== ATF7IP (Activating transcription factor 7-interacting protein 1), Gallus gallus ==

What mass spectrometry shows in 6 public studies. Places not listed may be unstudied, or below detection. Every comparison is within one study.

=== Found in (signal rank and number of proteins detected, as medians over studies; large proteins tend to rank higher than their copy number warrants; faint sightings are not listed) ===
* bursa of Fabricius (Gallus gallus with Reticuloendotheliosis virus) | #2500 of 5600 (1 study)
* midbrain | #2600 of 5800 (1 study)
* DT40 cells | #3100 of 6100 (1 study)
* chondrogenic micromass culture | #3800 of 5900 (1 study)

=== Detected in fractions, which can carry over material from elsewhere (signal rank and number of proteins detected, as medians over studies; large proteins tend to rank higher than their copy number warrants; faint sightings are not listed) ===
* DT40 cells, chromatin | #160 of 4200 (1 study)

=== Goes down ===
* chondrogenic micromass cultures from chicken embryonic limb bud chondroprogenitor cells | day 15 vs day 1 of chondrogenic culture | 1.6× (n=3)

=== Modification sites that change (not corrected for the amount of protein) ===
* S165 phosphorylation (Q5ZIE8): chicken embryos (blastoderm) | 4 h incubation at 37.8 °C vs diapause | 1.7× higher (n=3)
* S292+S293 phosphorylation (Q5ZIE8): chicken embryos (blastoderm) | diapause (cold storage at 16 °C for about a week) vs fresh | 1.4× higher (n=3)
* S292+S293 phosphorylation (Q5ZIE8): chicken embryos (blastoderm) | 4 h incubation at 37.8 °C vs diapause | 1.5× lower (n=3)
* S672 phosphorylation (Q5ZIE8): chicken embryos (blastoderm) | cold storage at 16 °C for 1 day vs fresh | 1.4× lower (n=3)
* S672 phosphorylation (Q5ZIE8): chicken embryos (blastoderm) | diapause (cold storage at 16 °C for about a week) vs fresh | 1.5× lower (n=3)
* S672 phosphorylation (Q5ZIE8): chicken embryos (blastoderm) | 4 h incubation at 37.8 °C vs diapause | 2.4× higher (n=3)
* S96+S104 phosphorylation (F1NLP9): chicken embryos (blastoderm) | 4 h incubation at 37.8 °C vs diapause | 1.5× higher (n=3)